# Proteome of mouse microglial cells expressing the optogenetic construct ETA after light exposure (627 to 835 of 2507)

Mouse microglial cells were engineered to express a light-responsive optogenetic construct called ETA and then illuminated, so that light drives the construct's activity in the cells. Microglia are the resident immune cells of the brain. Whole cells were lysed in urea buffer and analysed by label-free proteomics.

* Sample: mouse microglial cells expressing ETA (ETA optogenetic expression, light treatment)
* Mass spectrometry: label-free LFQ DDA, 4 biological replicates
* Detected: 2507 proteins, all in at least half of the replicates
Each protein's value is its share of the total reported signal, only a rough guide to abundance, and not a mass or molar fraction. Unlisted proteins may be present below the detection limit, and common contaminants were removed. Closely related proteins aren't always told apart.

Cytochrome b-c1 complex subunit 1, mitochondrial (Uqcrc1): 0.027%; 26S proteasome non-ATPase regulatory subunit 5 (Psmd5): 0.027%; Phosphoglucomutase-1 (Pgm1): 0.027%; 14-3-3 protein beta/alpha (Ywhab): 0.027%; Nucleoside diphosphate kinase A (Nme1): 0.027%; Phosphoserine phosphatase (Psph): 0.027%; Pre-mRNA-processing-splicing factor 8 (Prpf8): 0.027%; Neutrophil cytosol factor 2 (Ncf2): 0.027%; Aspartyl/asparaginyl beta-hydroxylase (Asph): 0.027%; eIF5-mimic protein 1 (Bzw2): 0.027%.
Apoptosis inhibitor 5 (Api5): 0.027%; Proteasome subunit beta type-5 (Psmb5): 0.027%; Serine/arginine repetitive matrix protein 2 (Srrm2): 0.027%; Pyruvate dehydrogenase E1 component subunit alpha, somatic form, mitochondrial (Pdha1): 0.027%; Protein transport protein Sec61 subunit alpha isoform 1 (Sec61a1): 0.027%; Annexin A1 (Anxa1): 0.027%; ATPase GET3 (Get3): 0.027%; ATP-citrate synthase (Acly): 0.026%; RRP12-like protein (Rrp12): 0.026%; Pescadillo homolog (Pes1): 0.026%.
Stalled ribosome sensor GCN1 (Gcn1): 0.026%; SERPINE1 mRNA-binding protein 1 (Serbp1): 0.026%; Zinc finger CCCH domain-containing protein 15 (Zc3h15): 0.026%; Protein timeless homolog (Timeless): 0.026%; DNA (cytosine-5)-methyltransferase 1 (Dnmt1): 0.026%; Anaphase-promoting complex subunit 1 (Anapc1): 0.026%; Hypoxia up-regulated protein 1 (Hyou1): 0.026%; DnaJ homolog subfamily A member 2 (Dnaja2): 0.026%; Hepatoma-derived growth factor (Hdgf): 0.026%; DNA topoisomerase 2-alpha (Top2a): 0.026%.
Alpha-actinin-4 (Actn4): 0.026%; Deoxynucleoside triphosphate triphosphohydrolase SAMHD1 (Samhd1): 0.026%; DNA replication licensing factor MCM6 (Mcm6): 0.026%; Tumor suppressor ARF (Cdkn2a): 0.026%; Prostaglandin reductase 1 (Ptgr1): 0.026%; Myosin light polypeptide 6 (Myl6): 0.026%; Clathrin interactor 1 (Clint1): 0.026%; Tumor protein D54 (Tpd52l2): 0.026%; FYN-binding protein 1 (Fyb1): 0.026%; Septin-2 (Septin2): 0.026%.
ATP-dependent Clp protease proteolytic subunit, mitochondrial (Clpp): 0.026%; Tripeptidyl-peptidase 2 (Tpp2): 0.026%; 26S proteasome non-ATPase regulatory subunit 7 (Psmd7): 0.026%; Ribosome production factor 2 homolog (Rpf2): 0.026%; Ribosome biogenesis regulatory protein homolog (Rrs1): 0.025%; Long-chain-fatty-acid--CoA ligase 4 (Acsl4): 0.025%; Calmodulin-3 (Calm3/Calm2/Calm1): 0.025%; Eukaryotic translation initiation factor 3 subunit F (Eif3f): 0.025%; Sphingosine-1-phosphate lyase 1 (Sgpl1): 0.025%; ATP synthase F(0) complex subunit g, mitochondrial (Atp5mg): 0.025%.
Supervillin (Svil): 0.025%; ESF1 homolog (Esf1): 0.025%; Serine hydroxymethyltransferase, cytosolic (Shmt1): 0.025%; pre-rRNA 2'-O-ribose RNA methyltransferase FTSJ3 (Ftsj3): 0.025%; 26S proteasome non-ATPase regulatory subunit 6 (Psmd6): 0.025%; Peroxiredoxin-6 (Prdx6): 0.025%; General transcription factor IIF subunit 1 (Gtf2f1): 0.025%; UDP-glucose:glycoprotein glucosyltransferase 1 (Uggt1): 0.025%; Probable ATP-dependent RNA helicase DDX47 (Ddx47): 0.025%; Transitional endoplasmic reticulum ATPase (Vcp): 0.025%.
S-adenosylhomocysteine hydrolase-like protein 1 (Ahcyl1): 0.025%; B-cell receptor-associated protein 31 (Bcap31): 0.025%; Apoptotic chromatin condensation inducer in the nucleus (Acin1): 0.025%; Twinfilin-2 (Twf2): 0.025%; RNA-binding protein 25 (Rbm25): 0.025%; Vesicle-trafficking protein SEC22b (Sec22b): 0.025%; ATP-binding cassette sub-family F member 2 (Abcf2): 0.024%; Caspase-3 (Casp3): 0.024%; Presequence protease, mitochondrial (Pitrm1): 0.024%; Flap endonuclease 1 (Fen1): 0.024%.
Unconventional myosin-Ig (Myo1g): 0.024%; Cytosolic phospholipase A2 (Pla2g4a): 0.024%; UTP--glucose-1-phosphate uridylyltransferase (Ugp2): 0.024%; 26S proteasome regulatory subunit 8 (Psmc5): 0.024%; DnaJ homolog subfamily B member 11 (Dnajb11): 0.024%; Cation-dependent mannose-6-phosphate receptor (M6pr): 0.024%; Receptor-type tyrosine-protein phosphatase C (Ptprc): 0.024%; Ubiquitin thioesterase OTUB1 (Otub1): 0.024%; Cold shock domain-containing protein E1 (Csde1): 0.024%; Trifunctional enzyme subunit beta, mitochondrial (Hadhb): 0.024%.
WD repeat-containing protein 18 (Wdr18): 0.024%; Leucine--tRNA ligase, cytoplasmic (Lars1): 0.024%; Cleavage and polyadenylation specificity factor subunit 6 (Cpsf6): 0.024%; U4/U6 small nuclear ribonucleoprotein Prp3 (Prpf3): 0.023%; Transformer-2 protein homolog alpha (Tra2a): 0.023%; Secretory carrier-associated membrane protein 3 (Scamp3): 0.023%; Guanine nucleotide-binding protein G(I)/G(S)/G(T) subunit beta-1 (Gnb1): 0.023%; Plectin (Plec): 0.023%; 14-3-3 protein eta (Ywhah): 0.023%; Thioredoxin-dependent peroxide reductase, mitochondrial (Prdx3): 0.023%.
Phosphatidylethanolamine-binding protein 1 (Pebp1): 0.023%; U3 small nucleolar RNA-interacting protein 2 (Rrp9): 0.023%; Surfeit locus protein 4 (Surf4): 0.023%; Leucyl-cystinyl aminopeptidase (Lnpep): 0.023%; Cytosol aminopeptidase (Lap3): 0.023%; Cell division control protein 42 homolog (Cdc42): 0.023%; Phosphatidylinositol transfer protein alpha isoform (Pitpna): 0.023%; Dihydropteridine reductase (Qdpr): 0.023%; 2'-5'-oligoadenylate synthase 3 (Oas3): 0.023%; Anillin (Anln): 0.023%.
Aminopeptidase N (Anpep): 0.023%; Pumilio homolog 3 (Pum3): 0.023%; Ceramide synthase 2 (Cers2): 0.023%; Heme oxygenase 1 (Hmox1): 0.023%; Interleukin enhancer-binding factor 2 (Ilf2): 0.023%; Flavin reductase (NADPH) (Blvrb): 0.023%; Glutamine--tRNA ligase (Qars1): 0.023%; Histidine--tRNA ligase, cytoplasmic (Hars1): 0.023%; Deoxyuridine 5'-triphosphate nucleotidohydrolase (Dut): 0.023%; Small COPII coat GTPase SAR1B (Sar1b): 0.023%.
Superoxide dismutase [Cu-Zn] (Sod1): 0.023%; CCR4-NOT transcription complex subunit 7 (Cnot7): 0.023%; Periodic tryptophan protein 1 homolog (Pwp1): 0.022%; Splicing factor 3B subunit 1 (Sf3b1): 0.022%; Glutathione reductase, mitochondrial (Gsr): 0.022%; NADH-cytochrome b5 reductase 3 (Cyb5r3): 0.022%; E3 ubiquitin-protein ligase HUWE1 (Huwe1): 0.022%; Isocitrate dehydrogenase [NADP] cytoplasmic (Idh1): 0.022%; Neuroguidin (Ngdn): 0.022%; N-alpha-acetyltransferase 50 (Naa50): 0.022%.
N-acylglucosamine 2-epimerase (Renbp): 0.022%; Translocon-associated protein subunit alpha (Ssr1): 0.022%; Secretory carrier-associated membrane protein 2 (Scamp2): 0.022%; Pre-mRNA-processing factor 40 homolog A (Prpf40a): 0.022%; Cytochrome c oxidase subunit 6C (Cox6c): 0.022%; V-type proton ATPase subunit S1 (Atp6ap1): 0.022%; Putative RNA-binding protein Luc7-like 1 (Luc7l): 0.022%; Coatomer subunit zeta-1 (Copz1): 0.022%; Mitochondrial import receptor subunit TOM22 homolog (Tomm22): 0.022%; RNA cytidine acetyltransferase (Nat10): 0.022%.
Large ribosomal subunit protein uL2m (Mrpl2): 0.022%; Cytoplasmic dynein 1 intermediate chain 2 (Dync1i2): 0.022%; Proteasome subunit alpha type-1 (Psma1): 0.022%; Sodium-coupled neutral amino acid symporter 2 (Slc38a2): 0.022%; 1-phosphatidylinositol 4,5-bisphosphate phosphodiesterase gamma-2 (Plcg2): 0.022%; Phosphoribosylformylglycinamidine synthase (Pfas): 0.022%; Nucleolar protein 14 (Nop14): 0.022%; Eukaryotic translation initiation factor 4 gamma 2 (Eif4g2): 0.022%; Guanine nucleotide-binding protein-like 3 (Gnl3): 0.021%; COP9 signalosome complex subunit 2 (Cops2): 0.021%.
Sialoadhesin (Siglec1): 0.021%; Glutamine--fructose-6-phosphate aminotransferase [isomerizing] 1 (Gfpt1): 0.021%; Peptidyl-prolyl cis-trans isomerase FKBP3 (Fkbp3): 0.021%; Mitotic checkpoint protein BUB3 (Bub3): 0.021%; U6 snRNA-associated Sm-like protein LSm8 (Lsm8): 0.021%; Translin (Tsn): 0.021%; Protein disulfide-isomerase A4 (Pdia4): 0.021%; cAMP-dependent protein kinase type II-alpha regulatory subunit (Prkar2a): 0.021%; RNA cytosine C(5)-methyltransferase NSUN2 (Nsun2): 0.021%; Endoplasmic reticulum-Golgi intermediate compartment protein 1 (Ergic1): 0.021%.
AP-2 complex subunit mu (Ap2m1): 0.021%; Putative RNA-binding protein Luc7-like 2 (Luc7l2): 0.021%; E3 ubiquitin-protein ligase MARCHF5 (Marchf5): 0.021%; Ras-related protein Rab-2A (Rab2a/Rab2b): 0.021%; Actin-like protein 6A (Actl6a): 0.021%; Acidic leucine-rich nuclear phosphoprotein 32 family member A (Anp32a): 0.021%; SUMO-activating enzyme subunit 2 (Uba2): 0.021%; Mitochondrial pyruvate carrier 2 (Mpc2): 0.021%; WD repeat-containing protein 46 (Wdr46): 0.021%; CAAX prenyl protease 1 homolog (Zmpste24): 0.021%.
Small ribosomal subunit protein eS27-like (Rps27l): 0.021%; Eukaryotic translation initiation factor 1 (Eif1): 0.021%; Kinesin-like protein KIF23 (Kif23): 0.021%; Large ribosomal subunit protein mL45 (Mrpl45): 0.021%; Xaa-Pro aminopeptidase 1 (Xpnpep1): 0.021%; CD9 antigen (Cd9): 0.021%; Isocitrate dehydrogenase [NAD] subunit gamma 1, mitochondrial (Idh3g): 0.02%; H-2 class I histocompatibility antigen, K-B alpha chain (H2-K1): 0.02%; Transferrin receptor protein 1 (Tfrc): 0.02%; Actin-related protein 2/3 complex subunit 3 (Arpc3): 0.02%.
Centromere protein V (Cenpv): 0.02%; Replication protein A 70 kDa DNA-binding subunit (Rpa1): 0.02%; Inorganic pyrophosphatase (Ppa1): 0.02%; Probable ATP-dependent RNA helicase DDX27 (Ddx27): 0.02%; ADP-ribosylation factor 4 (Arf4): 0.02%; Pleiotropic regulator 1 (Plrg1): 0.02%; Procollagen galactosyltransferase 1 (Colgalt1): 0.02%; 26S proteasome regulatory subunit 6B (Psmc4): 0.02%; Vesicle-fusing ATPase (Nsf): 0.02%; 2'-5'-oligoadenylate synthase 1A (Oas1a): 0.02%.
Beta-glucuronidase (Gusb): 0.02%; H-2 class I histocompatibility antigen, D-B alpha chain (H2-D1/H2-L): 0.02%; 4-trimethylaminobutyraldehyde dehydrogenase (Aldh9a1): 0.02%; Coatomer subunit beta' (Copb2): 0.02%; Voltage-gated potassium channel subunit beta-2 (Kcnab2): 0.02%; Cytochrome c oxidase subunit 5A, mitochondrial (Cox5a): 0.02%; Protein RER1 (Rer1): 0.02%; V-type proton ATPase subunit C 1 (Atp6v1c1): 0.02%; Serrate RNA effector molecule homolog (Srrt): 0.02%; Aldose reductase-related protein 2 (Akr1b8): 0.02%.
Ras-related protein Rab-35 (Rab35): 0.02%; Mannosyl-oligosaccharide glucosidase (Mogs): 0.02%; Beta-enolase (Eno3): 0.02%; 5'-3' exonuclease PLD4 (Pld4): 0.02%; Small nuclear ribonucleoprotein-associated protein B (Snrpb/Snrpn): 0.02%; Thioredoxin-like protein 1 (Txnl1): 0.02%; Dihydrofolate reductase (Dhfr): 0.02%; Neutrophil cytosol factor 1 (Ncf1): 0.02%; E3 ubiquitin-protein ligase UHRF1 (Uhrf1): 0.02%; Sorting nexin-2 (Snx2): 0.02%.
Neurolysin, mitochondrial (Nln): 0.02%; Suppressor of SWI4 1 homolog (Ppan): 0.02%; Heat shock protein 105 kDa (Hsph1): 0.02%; Recombining binding protein suppressor of hairless (Rbpj): 0.02%; ADP-ribosylation factor-like protein 1 (Arl1): 0.02%; Protein FRG1 (Frg1): 0.02%; ADP-sugar pyrophosphatase (Nudt5): 0.02%; Talin-1 (Tln1): 0.02%; Casein kinase II subunit alpha' (Csnk2a2): 0.02%.